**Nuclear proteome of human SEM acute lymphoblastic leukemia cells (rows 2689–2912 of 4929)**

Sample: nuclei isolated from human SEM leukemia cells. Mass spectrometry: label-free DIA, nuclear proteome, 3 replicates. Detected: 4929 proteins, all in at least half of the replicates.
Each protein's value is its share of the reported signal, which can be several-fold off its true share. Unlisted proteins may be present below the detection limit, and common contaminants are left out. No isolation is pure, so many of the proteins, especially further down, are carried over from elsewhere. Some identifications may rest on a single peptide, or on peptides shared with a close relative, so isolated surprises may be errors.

2689. CAPZA2 – F-actin-capping protein subunit alpha-2 — 32 ppm
2690. MLST8 – Target of rapamycin complex subunit LST8 — 32 ppm
2691. RPL7A – Large ribosomal subunit protein eL8 — 32 ppm
2692. POLD1 – DNA polymerase delta catalytic subunit — 32 ppm
2693. SNX5 – Sorting nexin-5 — 32 ppm
2694. ITCH – E3 ubiquitin-protein ligase Itchy homolog — 32 ppm
2695. APOBEC3C – DNA dC->dU-editing enzyme APOBEC-3C — 32 ppm
2696. NFS1 – Cysteine desulfurase — 32 ppm
2697. ANLN – Anillin — 32 ppm
2698. NFXL1 – NF-X1-type zinc finger protein NFXL1 — 32 ppm
2699. RAD23A – UV excision repair protein RAD23 homolog A — 32 ppm
2700. KAT14 – Cysteine-rich protein 2-binding protein — 31 ppm
2701. CHCHD6 – MICOS complex subunit MIC25 — 31 ppm
2702. TMEM192 – Transmembrane protein 192 — 31 ppm
2703. ARHGAP4 – Rho GTPase-activating protein 4 — 31 ppm
2704. AP1S2 – AP-1 complex subunit sigma-2 — 31 ppm
2705. APTX – Aprataxin — 31 ppm
2706. LETM1 – Mitochondrial proton/calcium exchanger protein — 31 ppm
2707. MARCKS – Myristoylated alanine-rich C-kinase substrate — 31 ppm
2708. SPG7 – Mitochondrial inner membrane m-AAA protease component paraplegin — 31 ppm
2709. SCD5 – Stearoyl-CoA desaturase 5 — 31 ppm
2710. GRB2 – Growth factor receptor-bound protein 2 — 31 ppm
2711. KHDC4 – KH homology domain-containing protein 4 — 31 ppm
2712. MRPS2 – Small ribosomal subunit protein uS2m — 31 ppm
2713. CPD – Carboxypeptidase D — 31 ppm
2714. PPP3CC – Serine/threonine-protein phosphatase 2B catalytic subunit gamma isoform — 31 ppm
2715. ZC3H10 – Zinc finger CCCH domain-containing protein 10 — 31 ppm
2716. PWP2 – Periodic tryptophan protein 2 homolog — 31 ppm
2717. MRPS33 – Small ribosomal subunit protein mS33 — 31 ppm
2718. NGRN – Neugrin — 31 ppm
2719. DNM1L – Dynamin-1-like protein — 31 ppm
2720. TPRN – Taperin — 31 ppm
2721. TRUB1 – Pseudouridylate synthase TRUB1 — 31 ppm
2722. SGTA – Small glutamine-rich tetratricopeptide repeat-containing protein alpha — 31 ppm
2723. SNTB2 – Beta-2-syntrophin — 31 ppm
2724. HASPIN – Serine/threonine-protein kinase haspin — 31 ppm
2725. CTSD – Cathepsin D — 31 ppm
2726. CYBC1 – Cytochrome b-245 chaperone 1 — 31 ppm
2727. PPM1G – Protein phosphatase 1G — 31 ppm
2728. DMAC2 – Distal membrane-arm assembly complex protein 2 — 31 ppm
2729. ANKLE2 – Ankyrin repeat and LEM domain-containing protein 2 — 31 ppm
2730. PSMD6 – 26S proteasome non-ATPase regulatory subunit 6 — 31 ppm
2731. RHOT1 – Mitochondrial Rho GTPase 1 — 31 ppm
2732. EMSY – BRCA2-interacting transcriptional repressor EMSY — 31 ppm
2733. MED18 – Mediator of RNA polymerase II transcription subunit 18 — 31 ppm
2734. AFF4 – AF4/FMR2 family member 4 — 31 ppm
2735. RAD51C – DNA repair protein RAD51 homolog 3 — 31 ppm
2736. PRDX6 – Peroxiredoxin-6 — 31 ppm
2737. VPS52 – Vacuolar protein sorting-associated protein 52 homolog — 31 ppm
2738. EIF2B5 – Translation initiation factor eIF2B subunit epsilon — 31 ppm
2739. RAB11FIP1 – Rab11 family-interacting protein 1 — 31 ppm
2740. ICAM1 – Intercellular adhesion molecule 1 — 31 ppm
2741. FBXL20 – F-box/LRR-repeat protein 20 — 31 ppm
2742. DLG1 – Disks large homolog 1 — 31 ppm
2743. PTGES2 – Prostaglandin E synthase 2 — 30 ppm
2744. ZBTB9 – Zinc finger and BTB domain-containing protein 9 — 30 ppm
2745. ITPR2 – Inositol 1,4,5-trisphosphate-gated calcium channel ITPR2 — 30 ppm
2746. AP2S1 – AP-2 complex subunit sigma — 30 ppm
2747. AAR2 – Protein AAR2 homolog — 30 ppm
2748. M6PR – Cation-dependent mannose-6-phosphate receptor — 30 ppm
2749. PDE12 – 2',5'-phosphodiesterase 12 — 30 ppm
2750. FAM76A – Protein FAM76A — 30 ppm
2751. NR2F6 – Nuclear receptor subfamily 2 group F member 6 — 30 ppm
2752. CDC23 – Cell division cycle protein 23 homolog — 30 ppm
2753. MON1B – Vacuolar fusion protein MON1 homolog B — 30 ppm
2754. CWC25 – Pre-mRNA-splicing factor CWC25 homolog — 30 ppm
2755. MVK – Mevalonate kinase — 30 ppm
2756. MRPS30 – Large ribosomal subunit protein mL65 — 30 ppm
2757. CKAP2 – Cytoskeleton-associated protein 2 — 30 ppm
2758. AP3S1 – AP-3 complex subunit sigma-1 — 30 ppm
2759. MTMR10 – Myotubularin-related protein 10 — 30 ppm
2760. TMEM230 – Transmembrane protein 230 — 30 ppm, detected in 2 of 3
2761. PHF21A – PHD finger protein 21A — 30 ppm
2762. CLN6 – Ceroid-lipofuscinosis neuronal protein 6 — 30 ppm
2763. UFSP2 – Ufm1-specific protease 2 — 30 ppm
2764. BCCIP – BRCA2 and CDKN1A-interacting protein — 30 ppm
2765. RLIM – E3 ubiquitin-protein ligase RLIM — 30 ppm
2766. SNRNP35 – U11/U12 small nuclear ribonucleoprotein 35 kDa protein — 30 ppm
2767. COMMD3 – COMM domain-containing protein 3 — 30 ppm
2768. GPD2 – Glycerol-3-phosphate dehydrogenase, mitochondrial — 30 ppm
2769. STAT3 – Signal transducer and activator of transcription 3 — 30 ppm
2770. ITSN1 – Intersectin-1 — 30 ppm
2771. MAPRE2 – Microtubule-associated protein RP/EB family member 2 — 30 ppm
2772. MACROD1 – ADP-ribose glycohydrolase MACROD1 — 30 ppm
2773. CIZ1 – Cip1-interacting zinc finger protein — 30 ppm
2774. KDM5A – Lysine-specific demethylase 5A — 30 ppm
2775. ZNF444 – Zinc finger protein 444 — 30 ppm
2776. PSMD1 – 26S proteasome non-ATPase regulatory subunit 1 — 30 ppm
2777. ARL8B – ADP-ribosylation factor-like protein 8B — 30 ppm
2778. GTSE1 – G2 and S phase-expressed protein 1 — 30 ppm
2779. ZNF639 – Zinc finger protein 639 — 30 ppm
2780. MCUB – Calcium uniporter regulatory subunit MCUb, mitochondrial — 30 ppm
2781. KAT5 – Histone acetyltransferase KAT5 — 30 ppm
2782. RCC1L – RCC1-like G exchanging factor-like protein — 30 ppm
2783. EIF4ENIF1 – Eukaryotic translation initiation factor 4E transporter — 30 ppm
2784. RPS6KA4 – Ribosomal protein S6 kinase alpha-4 — 30 ppm
2785. GORAB – RAB6-interacting golgin — 30 ppm
2786. MRPS25 – Small ribosomal subunit protein mS25 — 30 ppm
2787. RNF138 – E3 ubiquitin-protein ligase RNF138 — 30 ppm
2788. PTK2 – Focal adhesion kinase 1 — 29 ppm
2789. TARS2 – Threonine--tRNA ligase, mitochondrial — 29 ppm
2790. MMS22L – Protein MMS22-like — 29 ppm
2791. TK1 – Thymidine kinase, cytosolic — 29 ppm
2792. LZTR1 – Leucine-zipper-like transcriptional regulator 1 — 29 ppm
2793. KIF18B – Kinesin-like protein KIF18B — 29 ppm
2794. CD46 – Membrane cofactor protein — 29 ppm
2795. TUBGCP4 – Gamma-tubulin complex component 4 — 29 ppm
2796. ABT1 – Activator of basal transcription 1 — 29 ppm
2797. NEXN – Nexilin — 29 ppm
2798. VRK2 – Serine/threonine-protein kinase VRK2 — 29 ppm
2799. NMI – N-myc-interactor — 29 ppm
2800. PSMD11 – 26S proteasome non-ATPase regulatory subunit 11 — 29 ppm
2801. TTK – Dual specificity protein kinase TTK — 29 ppm
2802. UBE2G2 – Ubiquitin-conjugating enzyme E2 G2 — 29 ppm
2803. ZNF143 – Zinc finger protein 143 — 29 ppm
2804. SCNM1 – Sodium channel modifier 1 — 29 ppm
2805. COA6 – Cytochrome c oxidase assembly factor 6 homolog — 29 ppm
2806. PPIG – Peptidyl-prolyl cis-trans isomerase G — 29 ppm
2807. PPFIA1 – Liprin-alpha-1 — 29 ppm
2808. SSBP3 – Single-stranded DNA-binding protein 3 — 29 ppm
2809. UBE2J1 – Ubiquitin-conjugating enzyme E2 J1 — 29 ppm
2810. CLP1 – Polyribonucleotide 5'-hydroxyl-kinase Clp1 — 29 ppm
2811. MRPL17 – Large ribosomal subunit protein bL17m — 29 ppm
2812. LENG9 – Leukocyte receptor cluster member 9 — 29 ppm
2813. CHRAC1 – Chromatin accessibility complex protein 1 — 29 ppm
2814. NCOA6 – Nuclear receptor coactivator 6 — 29 ppm
2815. EGR1 – Early growth response protein 1 — 29 ppm, detected in 2 of 3
2816. PSMA4 – Proteasome subunit alpha type-4 — 29 ppm
2817. SDF2 – Stromal cell-derived factor 2 — 29 ppm
2818. RMDN1 – Regulator of microtubule dynamics protein 1 — 29 ppm
2819. KMT2A – Histone-lysine N-methyltransferase 2A — 28 ppm
2820. LMAN2L – VIP36-like protein — 28 ppm
2821. ODR4 – Protein odr-4 homolog — 28 ppm
2822. TIFA – TRAF-interacting protein with FHA domain-containing protein A — 28 ppm
2823. RNPC3 – RNA-binding region-containing protein 3 — 28 ppm
2824. TFB2M – Dimethyladenosine transferase 2, mitochondrial — 28 ppm
2825. SKA3 – Spindle and kinetochore-associated protein 3 — 28 ppm
2826. TRIP6 – Thyroid receptor-interacting protein 6 — 28 ppm
2827. PSMA2 – Proteasome subunit alpha type-2 — 28 ppm
2828. MICALL1 – MICAL-like protein 1 — 28 ppm
2829. GEMIN8 – Gem-associated protein 8 — 28 ppm
2830. FBXL12 – F-box/LRR-repeat protein 12 — 28 ppm
2831. RPL36 – Large ribosomal subunit protein eL36 — 28 ppm
2832. HTRA2 – Serine protease HTRA2, mitochondrial — 28 ppm
2833. SF3B5 – Splicing factor 3B subunit 5 — 28 ppm
2834. ATXN10 – Ataxin-10 — 28 ppm
2835. FAM120C – Constitutive coactivator of PPAR-gamma-like protein 2 — 28 ppm
2836. BRAP – BRCA1-associated protein — 28 ppm
2837. B2M – Beta-2-microglobulin — 28 ppm
2838. DROSHA – Ribonuclease 3 — 28 ppm
2839. KANSL2 – KAT8 regulatory NSL complex subunit 2 — 28 ppm
2840. HPCAL1 – Hippocalcin-like protein 1 — 28 ppm
2841. MFGE8 – Lactadherin — 28 ppm
2842. STAT5B – Signal transducer and activator of transcription 5B — 28 ppm
2843. VAMP8 – Vesicle-associated membrane protein 8 — 28 ppm
2844. NBAS – NBAS subunit of NRZ tethering complex — 28 ppm
2845. GALNT1 – Polypeptide N-acetylgalactosaminyltransferase 1 — 28 ppm
2846. SETX – Probable helicase senataxin — 28 ppm
2847. RAB1B – Ras-related protein Rab-1B — 28 ppm
2848. UTP6 – U3 small nucleolar RNA-associated protein 6 homolog — 28 ppm
2849. EIF2AK4 – eIF-2-alpha kinase GCN2 — 28 ppm
2850. CLIP2 – CAP-Gly domain-containing linker protein 2 — 28 ppm
2851. SRSF8 – Serine/arginine-rich splicing factor 8 — 28 ppm
2852. RAB18 – Ras-related protein Rab-18 — 28 ppm
2853. TUBA4A – Tubulin alpha-4A chain — 28 ppm
2854. AKAP17A – A-kinase anchor protein 17A — 28 ppm
2855. PPP1R16B – Protein phosphatase 1 regulatory inhibitor subunit 16B — 28 ppm
2856. DNAH9 – Dynein axonemal heavy chain 9 — 28 ppm
2857. DARS2 – Aspartate--tRNA ligase, mitochondrial — 28 ppm
2858. HNRNPA1L2 – Heterogeneous nuclear ribonucleoprotein A1-like 2 — 28 ppm
2859. CBX4 – E3 SUMO-protein ligase CBX4 — 27 ppm
2860. MAIP1 – m-AAA protease-interacting protein 1, mitochondrial — 27 ppm
2861. MICU1 – Calcium uptake protein 1, mitochondrial — 27 ppm
2862. LARP4B – La-related protein 4B — 27 ppm
2863. TYMS – Thymidylate synthase — 27 ppm
2864. STK39 – STE20/SPS1-related proline-alanine-rich protein kinase — 27 ppm
2865. RPSA – Small ribosomal subunit protein uS2 — 27 ppm
2866. NVL – Nuclear valosin-containing protein-like — 27 ppm
2867. IGLL1 – Immunoglobulin lambda-like polypeptide 1 — 27 ppm
2868. ESF1 – ESF1 homolog — 27 ppm
2869. GBF1 – Golgi-specific brefeldin A-resistance guanine nucleotide exchange factor 1 — 27 ppm
2870. LRRC40 – Leucine-rich repeat-containing protein 40 — 27 ppm
2871. SLC3A2 – Amino acid transporter heavy chain SLC3A2 — 27 ppm
2872. SLMAP – Sarcolemmal membrane-associated protein — 27 ppm
2873. PSAT1 – Phosphoserine aminotransferase — 27 ppm
2874. FAF1 – FAS-associated factor 1 — 27 ppm
2875. ING2 – Inhibitor of growth protein 2 — 27 ppm
2876. COPS3 – COP9 signalosome complex subunit 3 — 27 ppm
2877. TSN – Translin — 27 ppm
2878. BTAF1 – TATA-binding protein-associated factor 172 — 27 ppm
2879. MVB12A – Multivesicular body subunit 12A — 27 ppm
2880. TP53I11 – Tumor protein p53-inducible protein 11 — 27 ppm
2881. HAUS6 – HAUS augmin-like complex subunit 6 — 27 ppm
2882. DDX28 – Probable ATP-dependent RNA helicase DDX28 — 27 ppm
2883. FASTKD1 – FAST kinase domain-containing protein 1, mitochondrial — 27 ppm
2884. ERLIN1 – Erlin-1 — 27 ppm
2885. PFKP – ATP-dependent 6-phosphofructokinase, platelet type — 27 ppm
2886. MRPS14 – Small ribosomal subunit protein uS14m — 27 ppm
2887. UTRN – Utrophin — 27 ppm
2888. ING1 – Inhibitor of growth protein 1 — 27 ppm
2889. GPATCH4 – G patch domain-containing protein 4 — 27 ppm
2890. HNRNPLL – Heterogeneous nuclear ribonucleoprotein L-like — 27 ppm
2891. NIP7 – 60S ribosome subunit biogenesis protein NIP7 homolog — 27 ppm
2892. CD19 – B-lymphocyte antigen CD19 — 27 ppm
2893. BCKDHB – 2-oxoisovalerate dehydrogenase subunit beta, mitochondrial — 27 ppm
2894. PSMC4 – 26S proteasome regulatory subunit 6B — 27 ppm
2895. CUL4B – Cullin-4B — 27 ppm
2896. NLRC5 – Protein NLRC5 — 27 ppm
2897. NCBP2AS2 – Protein NCBP2AS2 — 27 ppm
2898. PHF12 – PHD finger protein 12 — 27 ppm
2899. INPPL1 – Phosphatidylinositol 3,4,5-trisphosphate 5-phosphatase 2 — 27 ppm
2900. SH3PXD2B – SH3 and PX domain-containing protein 2B — 27 ppm
2901. TOP3A – DNA topoisomerase 3-alpha — 26 ppm
2902. CLYBL – Citramalyl-CoA lyase, mitochondrial — 26 ppm
2903. TSR3 – 18S rRNA aminocarboxypropyltransferase — 26 ppm
2904. NAA40 – N-alpha-acetyltransferase 40 — 26 ppm
2905. RECQL5 – ATP-dependent DNA helicase Q5 — 26 ppm
2906. LGMN – Legumain — 26 ppm
2907. ARID5A – AT-rich interactive domain-containing protein 5A — 26 ppm
2908. RPL15 – Large ribosomal subunit protein eL15 — 26 ppm
2909. ETV3 – ETS translocation variant 3 — 26 ppm
2910. SUMO3 – Small ubiquitin-related modifier 3 — 26 ppm
2911. BEND3 – BEN domain-containing protein 3 — 26 ppm
2912. SLC43A3 – Equilibrative nucleobase transporter 1 — 26 ppm